**Syntaxin-binding protein 6 (Stxbp6) in Mus musculus**

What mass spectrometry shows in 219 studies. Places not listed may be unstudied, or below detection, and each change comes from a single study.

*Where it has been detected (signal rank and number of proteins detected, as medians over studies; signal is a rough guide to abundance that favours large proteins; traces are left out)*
sciatic nerve; rank 410 of 6400 (5 studies, 240 to 1300)
forebrain excitatory neurons; rank 700 of 4700 (1 study)
induced regulatory T cells; rank 810 of 3800 (1 study)
intestinal crypts; rank 850 of 4100 (1 study)
olfactory bulb; rank 910 of 3600 (3 studies, 620 to 1100)
dorsal root ganglion; rank 1400 of 7900 (3 studies, 470 to 2300)
thalamus; rank 1500 of 8800 (1 study)
dentate gyrus; rank 1000 of 3800 (2 studies, 800 to 1200)
dentate gyrus granule cell layer; rank 1000 of 3700 (1 study)
nucleus pulposus; rank 1200 of 4300 (1 study)
spinal cord; rank 1300 of 3400 (4 studies, 720 to 1900)
cerebral cortex; rank 1800 of 6500 (10 studies, middle half 1700 to 3000)
hypothalamus; rank 1900 of 6000 (7 studies, 1400 to 2600)
astrocytes; rank 2000 of 6200 (1 study)
cortex; rank 1800 of 5400 (2 studies, 1300 to 2400)
hippocampus; rank 1700 of 4700 (34 studies, middle half 1600 to 2100)
brainstem; rank 1800 of 5000 (2 studies, 1700 to 2000)
frontal cortex; rank 2000 of 5400 (2 studies, 1800 to 2200)
oocytes; rank 1600 of 3600 (2 studies, 1200 to 2000)
brain; rank 2200 of 5800 (33 studies, middle half 1800 to 2600)
tendon; rank 1800 of 3600 (1 study)
retina; rank 2300 of 6100 (5 studies, 950 to 3000)
subcutaneous adipose tissue; rank 2400 of 6200 (2 studies, 1900 to 2800)
saliva; rank 1400 of 2200 (1 study)
colon (Mus musculus with Citrobacter rodentium); rank 2200 of 4700 (1 study)
corpus callosum; rank 2200 of 5100 (2 studies, 1800 to 2700)
pancreatic cancer organoids; rank 2200 of 5100 (1 study)
mini-oocytes; rank 2500 of 6000 (1 study)
MII oocytes; rank 2400 of 5200 (2 studies, 1900 to 2900)
prefrontal cortex; rank 2500 of 5600 (4 studies, 1700 to 3200)
lens; rank 1800 of 3100 (2 studies, 1600 to 2000)
ventral tegmental area; rank 1900 of 3200 (1 study)
striatum; rank 2700 of 6100 (6 studies, 1700 to 3000)
nucleus accumbens; rank 2600 of 5400 (1 study)
spinal cord stem cell cultures; rank 3100 of 7700 (1 study)
late 2-cell embryo; rank 2600 of 5200 (2 studies, 2000 to 3200)
late 1-cell embryo; rank 2600 of 5200 (2 studies, 2100 to 3100)
skin fibroblasts; rank 2600 of 5400 (1 study)
large intestine; rank 3100 of 7300 (1 study)
submandibular gland; rank 2300 of 3900 (1 study)
lung; rank 2900 of 6300 (13 studies, middle half 2300 to 3200)
full-grown oocytes; rank 2400 of 4200 (1 study)
cerebellum; rank 3000 of 6600 (5 studies, 2300 to 3900)
visceral adipose tissue; rank 3100 of 6300 (2 studies, 2600 to 3600)
ovary; rank 3500 of 7900 (1 study)
paw skin; rank 3300 of 6900 (2 studies, 3100 to 3500)
forebrain; rank 3500 of 7600 (1 study)
neural retina; rank 3200 of 6200 (2 studies, 2700 to 3800)
Paneth cells; rank 2800 of 4600 (1 study)
subcutaneous white adipose tissue; rank 3200 of 6100 (3 studies, 2500 to 3400)
skeletal muscle; rank 3600 of 7500 (2 studies, 3400 to 3800)
circle of Willis; rank 2600 of 4000 (1 study)
Paneth cells (Mus musculus with Salmonella enterica); rank 2800 of 4600 (1 study)
aorta; rank 2900 of 4800 (1 study)
pancreas; rank 3600 of 7400 (2 studies, 3400 to 3900)
cortical astrocytes; rank 3400 of 6500 (1 study)
sublingual gland; rank 2700 of 3900 (1 study)
midbrain; rank 3100 of 5100 (1 study)
podocytes; rank 3800 of 7400 (1 study)
stomach; rank 3800 of 7700 (3 studies, 3400 to 4800)
hippocampal neurons; rank 3800 of 7300 (2 studies, 2400 to 5100)
colon; rank 4000 of 8200 (4 studies, 2400 to 5000)
brain endothelial cells; rank 3800 of 7200 (1 study)
right atrium; rank 3400 of 5500 (1 study)
primary neurons; rank 4400 of 9200 (1 study)
brown adipose tissue; rank 3900 of 7000 (2 studies, 3600 to 4200)
kidney; rank 3900 of 7000 (8 studies, middle half 3800 to 4200)
colon epithelial cells; rank 4000 of 7300 (2 studies, 3700 to 4300)
adipose tissue; rank 3800 of 6500 (1 study)
pancreatic cancer cells; rank 4000 of 7100 (1 study)
intestine; rank 4200 of 7800 (2 studies, 3900 to 4500)
left atrium; rank 3500 of 5500 (1 study)
cardiac outflow tract; rank 3800 of 6200 (1 study)
heart; rank 3400 of 4900 (1 study)
lung fibroblasts; rank 4200 of 7100 (1 study)
cortical neurons; rank 4600 of 8600 (1 study)
kidney tubules; rank 4100 of 6600 (1 study)
Hepa 1-6 cells; rank 4500 of 7800 (1 study)
bone marrow inflammatory monocytes; rank 4200 of 6700 (1 study)
liver; rank 4500 of 7600 (10 studies, middle half 4000 to 4900)
head; rank 4000 of 5800 (1 study)
colon epithelium (Mus musculus with Citrobacter rodentium); rank 4200 of 6300 (1 study)
pancreatic islets; rank 4500 of 7000 (2 studies, 3700 to 5200)
somites; rank 4600 of 7500 (1 study)
testis; rank 5000 of 8400 (3 studies, 4900 to 5900)
posterior presomitic mesoderm; rank 4800 of 7400 (1 study)
anterior presomitic mesoderm; rank 5100 of 7500 (1 study)
thoracic aorta; rank 5200 of 7900 (1 study)
embryonic fibroblasts; rank 6100 of 9000 (1 study)

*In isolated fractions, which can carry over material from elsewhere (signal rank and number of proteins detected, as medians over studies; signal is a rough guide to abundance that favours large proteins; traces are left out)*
sciatic nerve, myelin; rank 79 of 1000 (1 study)
brain, myelin; rank 250 of 1300 (2 studies, 140 to 360)
brain and spinal cord, myelin; rank 640 of 4400 (1 study)
spinal cord, insoluble fraction; rank 930 of 3800 (1 study)
hippocampus, synaptosomes; rank 1300 of 5000 (3 studies, 890 to 1700)
brain, membranes; rank 1200 of 3900 (3 studies, 1100 to 1400)
inferior colliculus, synaptosome-enriched P2 fraction; rank 1400 of 4700 (1 study)
cerebral cortex, synaptosomes; rank 2000 of 8100 (1 study)
lung, nuclear extract; rank 2100 of 7400 (1 study)

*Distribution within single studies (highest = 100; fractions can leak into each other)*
MII oocytes 100, late 1-cell embryo 91, late 2-cell embryo 90, 4-cell embryo 69, down to blastocyst 25
brain 100, kidney 35, liver 31
brain 100, lung 61, subcutaneous white adipose tissue 46, large intestine 32, down to small intestine 20
sciatic nerve 100, dorsal root ganglion 44, dorsal spinal cord 16, paw skin 4
fractions of neural stem cells: whole 100, cytosol 77, nucleus 38
olfactory bulb 100, tectum 57, striatum 52, hippocampus 52, down to cerebellum 19

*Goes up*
lungs of adult mice with doxycycline-inducible Nedd4-2 deletion in lung epithelial cells and littermate controls; pirfenidone vs vehicle in Nedd4-2 conditional knockout mice: 1.7× (n=8)
oocytes isolated from mouse ovaries; postnatal day 5 vs day 2: quantified only in P5 (n=6)
oocytes isolated from mouse ovaries; postnatal day 10 vs day 5: 2× (n=6)
sciatic nerve of C57BL/6J mice; 14-week-old vs 4-week-old females: 2× (n=3)

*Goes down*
decellularized extracellular matrix of colon from mice; DSS colitis day 38 vs healthy: 1.7× (n=5)
cultured early preimplantation embryos of mice; untreated culture for 12 h vs 0 h: 1.7× (n=2)
mouse Hepa1-6 hepatoma cells; 6-AN/Cys@ZIF-8 (24 h) vs untreated: 2.7× (n=4)
primary hepatocytes isolated from mouse liver, cultured; Lrrc58 siRNA A vs scramble siRNA: 1.3× (n=5)
whole lenses of postnatal day 1 C57BL/6J mice; K6W-Ub transgenic vs wild type, at postnatal day 1: 1.4× (n=3)
Lin-negative leukemia stem cells sorted from spleens of leukemic mice; Slc6a6 (TauT) knockout vs wild type: 3.5× (n=5)
lungs of adult mice with doxycycline-inducible Nedd4-2 deletion in lung epithelial cells and littermate controls; Nedd4-2 conditional knockout vs control, both on vehicle food: 2.1× (n=8)
lung tissue of mice; bleomycin-induced fibrosis at day 28 vs healthy day 0: 2.3× (n=4)
oocytes isolated from mouse ovaries; postnatal day 21 vs day 15: 2× (n=6)
primary hepatocytes isolated from liver of adult male C57BL/6NTac mice and 2D-cultured vs liver of adult male C57BL/6NTac mice; 24 h 2D culture of primary hepatocytes vs whole liver: quantified only in Liver (n=8)
sciatic nerve of 4-week-old male mice; spared nerve injury vs sham surgery, 14 days after: 1.8× (n=6)

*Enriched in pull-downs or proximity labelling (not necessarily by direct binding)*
streptavidin pull-downs from somatosensory cortex of Sim1-Cre mice (layer 5 PT neurons); PSD-targeted TurboID vs no TurboID: 2.3× (n=2)

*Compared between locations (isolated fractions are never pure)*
Mus musculus; brain capillary fraction vs whole brain lysate: 2.8× lower (n=4)
Mus musculus; isolated brain endothelial cells vs full brain tissue: 7.5× lower (n=4)
Mus musculus; cerebellum vs frontal cortex: 2.4× lower (n=8)
Mus musculus; dentate gyrus granule cells vs CA pyramidal cells: 7.5× higher (n=2)
Mus musculus; dorsal spinal cord vs dorsal root ganglia: 2.6× lower (n=6)
Mus musculus; kidney vs brain: 2.9× lower (n=2)
Mus musculus nuclear extract; kidney vs liver, ZT4: 2.1× higher (n=3)
Mus musculus; liver vs brain: 3.3× lower (n=2)
Mus musculus nuclear extract; lung vs liver, ZT7: 3.4× higher (n=3)
Mus musculus nuclear extract; lung vs liver, ZT10: 2.4× higher (n=3)
mouse neural stem cells; nucleus vs whole cell input: 2.4× lower (n=4)
Mus musculus; somites vs anterior PSM at timepoint 1: 2× higher (n=4)
Mus musculus T-cell blasts; TIS vs parental cell lysate: 8.1× higher (n=3)